== Putative glyoxalase family protein (ZEAMMB73_Zm00001d049404), Zea mays ==

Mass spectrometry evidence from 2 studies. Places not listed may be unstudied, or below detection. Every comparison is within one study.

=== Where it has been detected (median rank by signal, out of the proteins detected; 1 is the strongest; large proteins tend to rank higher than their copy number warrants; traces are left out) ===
* embryo; #960 of 1400 (1 study)

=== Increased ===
* mature embryo vs immature embryo, in mature zygotic embryos of maize Tuxpeño VS-535 vs immature zygotic embryos of maize Tuxpeño VS-535: quantified only in Mature embryo (n=3)

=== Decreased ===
* water stress vs well-watered, in leaves of drought-sensitive popcorn inbred line L61 (Zea mays var. everta): quantified only in sensitive irrigated (n=3)